== Drosophila melanogaster Dmel\CG14130, IP06473p ==

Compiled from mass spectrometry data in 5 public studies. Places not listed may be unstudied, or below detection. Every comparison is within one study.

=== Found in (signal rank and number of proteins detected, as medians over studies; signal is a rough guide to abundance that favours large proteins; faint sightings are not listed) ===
* testis; #1800 of 5700 (1 study)
* prepupa; #4600 of 6900 (1 study)

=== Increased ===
* fat body of third instar Drosophila melanogaster larvae; POLγ exonuclease-deficient mtDNA mutator vs tamas wild-type control: 1.7-fold (n=4)
* dissected guts of adult female Drosophila melanogaster; P. entomophila infection (16 h) vs uninfected: 1.6-fold (n=5)
* whole third instar Drosophila melanogaster larvae; heterozygous dilp1 mutation vs mtDNA mutator alone: 1.6-fold (n=4)

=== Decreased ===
* indirect flight muscles of adult Drosophila melanogaster; salm knockdown vs wild type: 1.6-fold (n=2)

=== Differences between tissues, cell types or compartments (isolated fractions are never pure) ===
* Drosophila melanogaster; jump muscle vs flight muscle: 3.9-fold lower (n=2)